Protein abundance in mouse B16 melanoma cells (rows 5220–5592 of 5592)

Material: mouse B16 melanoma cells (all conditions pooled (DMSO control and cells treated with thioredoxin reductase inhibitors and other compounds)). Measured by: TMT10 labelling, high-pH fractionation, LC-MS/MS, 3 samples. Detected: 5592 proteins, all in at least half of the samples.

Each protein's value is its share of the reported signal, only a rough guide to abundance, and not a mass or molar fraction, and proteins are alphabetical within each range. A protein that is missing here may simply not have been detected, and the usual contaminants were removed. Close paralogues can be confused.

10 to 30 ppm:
gene name,protein id
Aga,Q64191
Atpsckmt,Q9D1Z3
Aurkb,O70126
Ctbs,Q8R242
Ctu2,Q3U308
Dusp19,Q8K4T5
Fam53c,Q8BXQ8
Herc2,Q4U2R1
Iqce,Q6PCQ0
Kctd15,Q8K0E1
Kifc1,Q9QWT9
Klhdc2,Q4G5Y1
Malsu1,Q9CWV0
Nsl1,Q8K305
Ovca2,Q9D7E3
Rab28,Q99KL7
Sumo3,Q9Z172
Timm17a,Q9Z0V8
Ube2f,Q9CY34
Ubl7,Q91W67
Vkorc1l1,Q6TEK5
Yif1a,Q91XB7
Zcrb1,Q9CZ96
Znf431,E9QAG8

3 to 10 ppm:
symbol,accession
Abcc5,Q9R1X5
Abl1,P00520
Acad10,Q8K370
Actg1,P63260
Actr6,Q9D864
Actr8,Q8R2S9
Adipor1,Q91VH1
Ahdc1,Q6PAL7
Ahi1,Q8K3E5
Akt3,Q9WUA6
Alg3,Q8K2A8
Alg6,Q3TAE8
Anapc16,Q9CPV2
Angptl2,Q9R045
Ap5s1,A2ANC6
Apc,Q61315
Aph1a,Q8BVF7
Arhgap23,Q69ZH9
Arrb2,Q91YI4
Aste1,Q8BIR2
Atat1,Q8K341
Atf6b,O35451
Atg101,Q9D8Z6
Atg2a,Q6P4T0
Bclaf3,A2AG58
Bend3,Q6PAL0
Bet1,O35623
Bloc1s3,Q5U5M8
Bloc1s5,Q8R015
Brd8,Q8R3B7
Brpf1,B2RRD7
Bub1b,Q9Z1S0
Bud23,Q9CY21
C2,P21180
Card14,Q99KF0
Casp2,P29594
Casp9,Q8C3Q9
Cav2,Q9WVC3
Cby1,Q9D1C2
Ccdc167,Q9D162
Ccdc88b,Q4QRL3
Ccnt2,Q7TQK0
Cd99l2,Q8BIF0
Cdan1,Q8CC12
Cdca8,Q8BHX3
Cenpe,Q6RT24
Cenpf,E9Q3P4
Cenph,Q9QYM8
Cep97,Q9CZ62
Cers4,Q9D6J1
Chac2,Q9CQG1
Chek1,O35280
Ciao2b,Q9D187
Cibar1,Q8BP22
Cited1,P97769
Cks2,P56390
Coq3,Q8BMS4
Crppa,Q5RJG7
Cutc,Q9D8X1
Dcaf15,Q6PFH3
Dcaf6,Q9DC22
Ddhd1,Q80YA3
Ddx28,Q9CWT6
Dennd1a,Q8K382
Derl2,Q8BNI4
Dhx34,Q9DBV3
Dhx35,Q8K1G9
Dis3l,Q8C0S1
Dmap1,Q9JI44
Dock3,Q8CIQ7
Dop1a,Q8BL99
Dthd1,E9PZX1
Dus1l,Q8C2P3
Dynlt3,P56387
Ears2,Q9CXJ1
Ecd,Q9CS74
Ect2,Q07139
Edem2,Q8BJT9
Egln1,Q91YE3
Ehbp1l1,Q99MS7
Ehmt1,Q5DW34
Eif4ebp1,Q60876
Elof1,P60003
Endod1,Q8C522
Enpp4,Q8BTJ4
Eppk1,Q8R0W0
Ero1b,Q8R2E9
Ess2,O70279
Exog,Q8C163
Fam171a2,A2A699
Fam193a,Q8CGI1
Fam20b,Q8VCS3
Fam210b,Q9D8B6
Fam219a,Q9D772
Fam83h,Q148V8
Fancd2,Q80V62
Fbxl20/Fbxl2,Q9CZV8
Fbxw9,F8VPX2
Fig4,Q91WF7
Flywch1,Q8CI03
Frmpd3,A0A140LIW3
Fut11,Q8BHC9
Fyn,P39688
Gadd45a,P48316
Ghdc,Q99J23
Gid4,Q9CPY6
Gigyf1,Q99MR1
Gins2,Q9D600
Glrx2,Q923X4
Glt8d1,Q6NSU3
Gm45208,A0A140LJ36
Gmeb2,P58929
Gnb4,P29387
Gnptab,Q69ZN6
Gpm6a,P35802
Gpn3,Q9D3W4
Gpsm2,Q8VDU0
Gstp2,P46425
Gtf3c6,Q9D8P7
Herc1,E9PZP8
Hid1,Q8R1F6
Hirip3,Q8BLH7
Hoxb9/Hoxb7/Hoxc5/…,P20615
Hps6,Q8BLY7
Hycc2,Q8C729
Iffo2,Q8R2V2
Ifih1,Q8R5F7
Ing2,Q9ESK4
Itpk1,Q8BYN3
Kansl3,A2RSY1
Kctd17,E0CYQ0
Kif3c,O35066
Kti12,Q9D1R2
Lgals9,O08573
Llgl1,Q80Y17
Ltbp3,Q61810
Lyrm7,Q9DA03
Lzts2,Q91YU6
Maco1,Q7TQE6
Map2k5,Q9WVS7
Mapt,P10637
Mcee,Q9D1I5
Med10,Q9CXU0
Med16,Q6PGF3
Med7,Q9CZB6
Mest,Q07646
Mettl15,Q9DCL4
Miga2,Q8BK03
Mink1,Q9JM52
Mreg,Q6NVG5
Mtfr1,Q99MB2
Mtif3,Q9CZD5
Mtmr9,Q9Z2D0
Mtnd1,P03888
Mtnd4,P03911
Mtrfr,Q80VP5
Mttp,O08601
Mvk,Q3UEB4
Myl12b/Myl9,Q3THE2
Myo10,F8VQB6
Mzt2,Q9CQ25
Ncaph2,Q8BSP2
Ndor1,A2AI05
Ninj1,O70131
Nprl3,Q8VIJ8
Nr2c1,Q505F1
Ntaq1,Q80WB5
Nudt18,Q3U2V3
Nudt19,P11930
Nus1,Q99LJ8
Orc5,Q9WUV0
Ostm1,Q8BGT0
P33monox,Q9DBN4
Palld,Q9ET54
Pan3,Q640Q5
Panx1,Q9JIP4
Parp10,Q8CIE4
Pax3,P24610
Paxip1,Q6NZQ4
Pbx3,O35317
Pdcd2l,Q8C5N5
Pgghg,Q8BP56
Phf23,Q8BSN5
Pianp,Q6P1B3
Pigg,D3Z4I0
Pinx1,Q9CZX5
Pip5k1c,O70161
Pmm1,O35621
Polr1h,Q791N7
Polr3h,Q9D2C6
Pop7,Q9DCH2
Pou2f1,P25425
Ppp3cb,P48453
Ppp6r2,Q8R3Q2
Psen2,Q61144
Ptcd1,Q8C2E4
Ptk2b,Q9QVP9
Ptrh1,Q8BW00
Pygo2,Q80V76
Q8VE95,Q8VE95
Q9D7E4,Q9D7E4
Rab6b,P61294
Rb1cc1,Q9ESK9
Reep4,Q8K072
Rgp1,Q8BHT7
Rhbdf2,Q80WQ6
Rlim,Q9WTV7
Rmc1,Q8VC42
Rnf13,O54965
Romo1,P60603
Rpusd2,Q149F1
Rpusd3,Q14AI6
Rsbn1,Q80T69
Samd9l,Q69Z37
Selenom,Q8VHC3
Serpinb9b,Q9DAV6
Sgk3,Q9ERE3
Sgpp1,Q9JI99
Shq1,Q7TMX5
Shroom2,A2ALU4
Sirt5,Q8K2C6
Slc15a4,Q91W98
Slc27a1,Q60714
Slc7a11,Q9WTR6
Slc7a6os,Q7TPE5
Smim20,D3Z7Q2
Smug1,Q6P5C5
Spc24,Q9D083
Speg,Q62407
Spen,Q62504
Spns1,Q8R0G7
St3gal1,P54751
Stk11ip,Q3TAA7
Sufu,Q9Z0P7
Tada2b,D3YW26
Taf8,Q9EQH4
Tbc1d8b,A3KGB4
Tent4b,Q68ED3
Terf2ip,Q91VL8
Tgfbrap1,Q3UR70
Tmed8,Q3UHI4
Tmem115,Q9WUH1
Tmem131,O70472
Tmem160,Q9D938
Tmem256,Q5F285
Tmem62,Q8BXJ9
Tom1l1,Q923U0
Tomm6,Q9CQN3
Tpra1,Q99MU1
Tprg1l,Q9DBS2
Tprkb,Q8QZZ7
Trappc10,Q3TLI0
Trnau1ap,Q80VC6
Trub1,Q8C0D0
Tsen15,Q8R3W5
Tsen54,Q8C2A2
Tspan14,Q8QZY6
Tspan6,O70401
Ttc17,E9PVB5
Ttc38,A3KMP2
Ttyh3,Q6P5F7
Tubgcp6,G5E8P0
Txnl4b,Q8BUH1
Uqcc4,Q6RUT7
Usp30,Q3UN04
Usp33,Q8R5K2
Usp6nl,Q80XC3
Vcpkmt,Q8C436
Vezt,Q3ZK22
Vhl,P40338
Vps72,Q62481
Vrk2,Q8BN21
Vrk3,Q8K3G5
Wdr81,Q5ND34
Wdr83,Q9DAJ4
Yae1d1,Q9DAY6
Ythdc2,B2RR83
Zfp36l1,P23950
Zftraf1,P0DW87
Zmym3,Q9JLM4
Znf771,Q8BJ90
Znhit2,Q9QY66
Zscan21,Q07231

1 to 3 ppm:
symbol,protein id
Abtb2,Q7TQI7
Adprm,Q99KS6
Alkbh7,Q9D6Z0
Ap5b1,Q3TAP4
Arf3,P61205
Bmp2k,Q91Z96
Borcs8,Q9D6Y4
Brd9,Q3UQU0
Brf1,Q8CFK2
Ccdc61,Q3UJV1
Ccp110,Q7TSH4
Cntfr,O88507
Crtc1,Q68ED7
Cyp4f13,Q99N19
Des,P31001
Drosha,Q5HZJ0
Ebag9,Q9D0V7
Fbrs,Q8R089
Fbxo21,Q8VDH1
Fdx2,Q9CPW2
Gatc,Q8CBY0
Gbp2,Q9Z0E6
H3c1,P68433
Hcfc2,Q9D968
Lmbrd1,Q8K0B2
Lrrc1,Q80VQ1
Madd,E9QN47
Mapk7,Q9WVS8
Mfsd1,Q9DC37
Nfya,P23708
Nsmce4a,G3XA30
Pdcd7,Q9WTY1
Plekhg5,Q66T02
Ptp4a1,Q63739
Rab11fip1,Q9D620
Rabl2,E9Q9D5
Ring1,O35730
Rpap2,Q8VC34
Sac3d1,A6H687
Sf3b5,Q923D4
Shkbp1,Q6P7W2
Sidt2,Q8CIF6
Sirt6,P59941
Sirt7,Q8BKJ9
Slc4a2,P13808
Srr,Q9QZX7
Tusc2,Q9WVF8
Urgcp,Q5NCI0
Zc3h12c,Q5DTV4
Zfp384,D3YX49
Znf24,Q91VN1

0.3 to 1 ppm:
symbol,protein id
Ankrd13a,Q80UP5
Cenpk,Q9ESN5
Crcp,O35427
Dusp28,Q8BTR5
Fancg,Q9EQR6
Ift172,Q6VH22
Ift70b/Ift70a1/Ift70a2,Q9CY00
Lama4,P97927
Lnx2,Q91XL2
Nr4a3,Q9QZB6
P2rx7,Q9Z1M0
Q9D9H8,Q9D9H8
Strada,Q3UUJ4
Traf3,Q60803
Zfp280b,Q505F4